Title: Cysteic acid

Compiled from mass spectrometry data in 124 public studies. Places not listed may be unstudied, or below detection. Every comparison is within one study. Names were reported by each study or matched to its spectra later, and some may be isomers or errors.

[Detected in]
• blood serum (Homo sapiens)  10 studies
• blood plasma (Homo sapiens)  7 studies
• liver (Mus musculus)  6 studies
• feces (Homo sapiens)  5 studies
• feces (Mus musculus)  5 studies
• cecal contents (Mus musculus)  5 studies
• blood (Homo sapiens)  4 studies
• bone marrow-derived macrophages (Mus musculus)  4 studies
• blood plasma (Mus musculus)  3 studies
• feces (microbial community with Mus musculus)  3 studies
• blood serum (Canis lupus familiaris)  2 studies
• HEK293T cells (Homo sapiens)  2 studies
• hippocampus (Mus musculus)  2 studies
• cecum (Mus musculus)  2 studies
• kidney (Mus musculus)  2 studies
• sea ice (microbial community)  2 studies
• feces (microbial community with Homo sapiens)  2 studies
• whole animal (Aphaenogaster picea)  1 study
• L1 larva (Caenorhabditis elegans)  1 study
• MDCK cells (Canis lupus familiaris)  1 study
• root (Cynodon transvaalensis with Belonolaimus longicaudatus)  1 study
• larva (Danio rerio)  1 study
• heart (Danio rerio)  1 study
• intestine (Danio rerio)  1 study
• liver (Danio rerio)  1 study
• blood serum (Danio rerio)  1 study
• A549 cells (Homo sapiens with Rickettsia parkeri)  1 study
• liver (Homo sapiens)  1 study
• blood serum (Homo sapiens with Plasmodium falciparum)  1 study
• fibroblasts (Homo sapiens)  1 study
• jejunum lumen (Homo sapiens)  1 study
• urine (Homo sapiens)  1 study
• xenograft tumor (Homo sapiens with Mus musculus)  1 study
• induced neurons (Homo sapiens)  1 study
• HK-2 cells (Homo sapiens)  1 study
• 786-O cells (Homo sapiens)  1 study
• 786-M1A cells (Homo sapiens)  1 study
• 786-M2A cells (Homo sapiens)  1 study
• intestinal lumen (Homo sapiens)  1 study
• stool (Homo sapiens)  1 study
• neutrophils (Homo sapiens)  1 study
• fallopian tube epithelial cells (Homo sapiens)  1 study
• ovarian cancer cells (Homo sapiens)  1 study
• A375 cells (Homo sapiens)  1 study
• left ventricle (Homo sapiens)  1 study
• cerebellum (Homo sapiens)  1 study
• inferior temporal gyrus (Homo sapiens)  1 study
• cerebrospinal fluid (Homo sapiens)  1 study
• multiple myeloma cells (Homo sapiens)  1 study
• K562 cells (Homo sapiens)  1 study
• feces (Homo sapiens with Campylobacter)  1 study
• U2OS cells (Homo sapiens)  1 study
• lymphoblastoid cells (Homo sapiens)  1 study
• HEK293 cells (Homo sapiens)  1 study
• A549 cells (Homo sapiens)  1 study
• IMR-90 cells (Homo sapiens)  1 study
• clear cell renal cell carcinoma (Homo sapiens)  1 study
• kidney (Homo sapiens)  1 study
• glioma stem cells (Homo sapiens)  1 study
• cecal contents (Mesocricetus auratus)  1 study
• feces (Mus musculus with Bacteroides acidifaciens)  1 study
• feces (Mus musculus with Clostridia)  1 study
• feces (Mus musculus with Escherichia coli)  1 study
• placenta (Mus musculus)  1 study
• cecal contents (Mus musculus with Clostridioides difficile)  1 study
• CD8+ T cells (Mus musculus)  1 study
• tumor interstitial fluid (Mus musculus)  1 study
• kidney cortex (Mus musculus)  1 study
• skeletal muscle (Mus musculus)  1 study
• soft tissue sarcoma (Mus musculus)  1 study
• cecal contents (Mus musculus with Anaerostipes sp.)  1 study
• cecal contents (Mus musculus with Citrobacter portucalensis)  1 study
• lung (Mus musculus)  1 study
• podocytes (Mus musculus)  1 study
• hypothalamus (Mus musculus)  1 study
• medulla (Mus musculus)  1 study
• midbrain (Mus musculus)  1 study
• olfactory bulb (Mus musculus)  1 study
• pons (Mus musculus)  1 study
• thalamus (Mus musculus)  1 study
• basal ganglia (Mus musculus)  1 study
• peritoneal macrophages (Mus musculus)  1 study
• peritoneal macrophages (Mus musculus with Homo sapiens)  1 study
• red blood cells (Mus musculus)  1 study
• cecum (Mus musculus with Escherichia coli)  1 study
• intestinal epithelial cells (Mus musculus)  1 study
• kidney epithelial cells (Mus musculus)  1 study
• hypothalamus neurons (Mus musculus)  1 study
• heart (Mus musculus)  1 study
• spleen and lymph node CD8+ T cells (Mus musculus)  1 study
• cecal contents (Mus musculus with Eggerthella lenta)  1 study
• large intestine contents (Mus musculus)  1 study
• large intestine contents (Mus musculus with Eggerthella lenta)  1 study
• small intestine contents (Mus musculus)  1 study
• small intestine contents (Mus musculus with Eggerthella lenta)  1 study
• choroid plexus (Mus musculus)  1 study
• peripheral blood mononuclear cells (Mus musculus)  1 study
• spleen macrophages (Mus musculus)  1 study
• liver macrophages (Mus musculus)  1 study
• cultured kidney cells (Mus musculus)  1 study
• colon contents (Mus musculus)  1 study
• MEL cells (Mus musculus)  1 study
• small intestine (Mus musculus)  1 study
• blood serum (Mus musculus)  1 study
• colon mucosa (Mus musculus)  1 study
• extraocular muscle (Mus musculus)  1 study
• quadriceps muscle (Mus musculus)  1 study
• spleen (Mus musculus)  1 study
• bone marrow-derived macrophages (Mus musculus with Escherichia coli)  1 study
• extensor digitorum longus muscle (Mus musculus)  1 study
• soleus muscle (Mus musculus)  1 study
• cultured cells (Navicula perminuta)  1 study
• cultured cells (Nitzschia lecointei)  1 study
• cultured cells (Prochlorococcus marinus)  1 study
• cultured cells (Prochlorococcus marinus with Prochlorococcus phage P-SSP7)  1 study
• amniotic fluid (Rattus norvegicus)  1 study
• hippocampus (Rattus norvegicus)  1 study
• right ventricle (Rattus norvegicus)  1 study
• right atrium (Rattus norvegicus)  1 study
• adult female worms (Schistosoma mansoni)  1 study
• blood plasma (Tamiasciurus hudsonicus)  1 study
• gut (microbial community with Mus musculus)  1 study
• small intestine contents (microbial community with Mus musculus)  1 study
• cecal contents (microbial community with Mus musculus)  1 study
• marine plankton (microbial community)  1 study
• open ocean surface seawater (microbial community)  1 study
• seawater (microbial community)  1 study
• oceanic water column (microbial community)  1 study

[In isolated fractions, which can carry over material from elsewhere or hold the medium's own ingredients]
• cultured cells, culture medium (Acutalibacter muris)  1 study
• cultured cells, culture medium (Akkermansia muciniphila)  1 study
• cultured cells, culture medium (Bacteroides caecimuris)  1 study
• cultured cells, culture medium (Bifidobacterium animalis)  1 study
• cultured cells, culture medium (Blautia coccoides)  1 study
• cultured cells, culture medium (Clostridium innocuum)  1 study
• cultured cells, culture medium (Eggerthella lenta)  1 study
• cultured cells, culture medium (Enterocloster clostridioformis)  1 study
• cultured cells, culture medium (Enterococcus faecalis)  1 study
• cultured cells, culture medium (Flavonifractor plautii)  1 study
• cultured cells, culture medium (Limosilactobacillus reuteri)  1 study
• cultured cells, culture medium (Muribaculum intestinale)  1 study
• cultured cells, culture medium (Turicimonas muris)  1 study

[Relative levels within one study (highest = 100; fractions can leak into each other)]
• Homo sapiens: 786-M2A cells 100, 786-O cells 82, 786-M1A cells 81, HK-2 cells 32

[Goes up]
• 786-M1A ccRCC cells vs HK2 renal epithelial cells, in human 786-M1A clear cell renal carcinoma metastatic cells cultured in Plasmax with 2.5% FBS vs human HK2 renal proximal tubule epithelial cells cultured in Plasmax with 2.5% FBS: 3.5-fold (n=12)
• 786-M2A ccRCC cells vs HK2 renal epithelial cells, in human 786-M2A clear cell renal carcinoma metastatic cells cultured in Plasmax with 2.5% FBS vs human HK2 renal proximal tubule epithelial cells cultured in Plasmax with 2.5% FBS: 4.1-fold (n=12)
• 786-O ccRCC cells vs HK2 renal epithelial cells, in human 786-O clear cell renal carcinoma cells cultured in Plasmax with 2.5% FBS vs human HK2 renal proximal tubule epithelial cells cultured in Plasmax with 2.5% FBS: 3.3-fold (n=12)
• type 2 diabetes mellitus vs healthy control, in serum of adults: 2-fold (n=100)
• Clostridia consortium colonization vs germ-free, in feces of germ-free C57BL/6 mice: 9.8-fold (n=4)
• high-cellulose purified diet with 8% inulin vs low-fiber purified diet, both with anti-PD-1, in feces of female C57BL/6J mice bearing subcutaneous tumors: 3.5-fold (n=6)
• 20 mM N-methyl-arginine vs PBS vehicle, in sgTomato control cells, in human HEK293 cells grown in DMEM with 10% dialyzed FBS: 1.9-fold (n=3)
• 20 mM N-methyl-arginine vs PBS vehicle, in ALDH7A1 knockout cells, in human HEK293 cells grown in DMEM with 10% dialyzed FBS: 1.9-fold (n=3)
• SHIN1 (1.25 uM, 48 h) vs vehicle, both in 2000 nM folic acid, in human K562 cells: 2.1-fold (n=3)
• 100 nM vs 2000 nM folic acid for 6 days, both with vehicle, in human K562 cells: 1.7-fold (n=4)
• Hira guide RNA sg1Hira vs Cas9 only, in Fh1 knockout cells, in Fh1 floxed mouse kidney epithelial cells expressing Cas9: 2.3-fold (n=3)
• Fh1 knockout vs Fh1 floxed, both with Cas9 only, in Fh1 floxed mouse kidney epithelial cells expressing Cas9: 3.1-fold (n=3)
• beta-thalassemia model vs wild type, in liver of aged mice vs liver of aged C57BL/6 mice: 2.3-fold (n=9)
• Berkeley sickle cell model vs wild type, in liver of aged mice vs liver of aged C57BL/6 mice: 2.7-fold (n=8)

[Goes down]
• ascorbate vs no ascorbate (24 h), in unpaired adult female Schistosoma mansoni worms cultured in vitro: 4-fold (n=5)
• after exhaustive exercise vs at rest, in dried blood spots of healthy adult men: 1.7-fold (n=66)
• high-fat diet for 10 weeks vs chow diet, both in adult mice, in blood plasma of male C57BL/6 mice: 1.7-fold (n=10)
• chronic 5% CCl4 vs olive oil control, in serum of adult mice: 1.6-fold (n=6)
• chronic 10% CCl4 vs olive oil control, in serum of adult mice: 1.9-fold (n=6)
• acute 1% CCl4 (single dose) vs olive oil control, in serum of adult mice: 1.8-fold (n=6)
• acute 5% CCl4 (single dose) vs olive oil control, in serum of adult mice: 1.8-fold (n=6)
• LPS priming and ATP stimulation vs untreated, in bone marrow-derived macrophages from mice, cultured with L929-conditioned medium: 2.3-fold (n=4)
• JX06 vs no JX06, both LPS-primed and ATP-stimulated, in bone marrow-derived macrophages from mice, cultured with L929-conditioned medium: 1.6-fold (n=4)
• 30 h after C. difficile challenge vs before challenge, in cecal content of cefoperazone-treated adult C57BL/6 mice: 3-fold (n=7)
• 4 °C vs -1 °C, at salinity 32, in axenic cultures of the Antarctic sea-ice diatom Nitzschia lecointei: 1.5-fold (n=3)
• CHCHD10 S59L/+ knock-in vs wild type, in heart of symptomatic mice: 2.5-fold (n=12)
• Dars2 knockout vs control, both Dars2 fl/fl mice given tamoxifen, in intestinal epithelial cells from the proximal small intestine of adult Dars2 fl/fl mice: 2.2-fold (n=8)
• high-fat diet with 1.5% BHA vs high-fat diet alone, in liver of adult male and female C57BL/6J mice: 2-fold (n=14)
• AICAR (500 nM) vs vehicle, both in 2000 nM folic acid, in mouse erythroleukemia (MEL) cells: 2.2-fold (n=3)
• AP20187 24 h vs vehicle, wild-type ATF4, in human U2OS osteosarcoma cells with AP20187-dimerizable PERK: 1.6-fold (n=3)
• AP20187 24 h vs vehicle, ATF4 knockout, in human U2OS osteosarcoma cells with AP20187-dimerizable PERK: 2.1-fold (n=3)